# atp2b3b, Calcium-transporting ATPase in Danio rerio

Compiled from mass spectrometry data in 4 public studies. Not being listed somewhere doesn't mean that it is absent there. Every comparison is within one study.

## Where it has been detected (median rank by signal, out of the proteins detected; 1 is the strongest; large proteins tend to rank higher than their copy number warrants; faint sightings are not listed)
medulla oblongata [rank 91 of 580 (1 study)]
tectum and habenula [rank 120 of 720 (1 study)]
telencephalon [rank 140 of 700 (1 study)]
eye [rank 670 of 2700 (1 study)]
embryo [rank 1200 of 7700 (1 study)]
larva [rank 2000 of 6000 (1 study)]

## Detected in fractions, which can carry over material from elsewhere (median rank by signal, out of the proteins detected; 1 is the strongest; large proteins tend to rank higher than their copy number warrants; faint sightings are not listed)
retina photoreceptors, outer segments [rank 99 of 1000 (1 study)]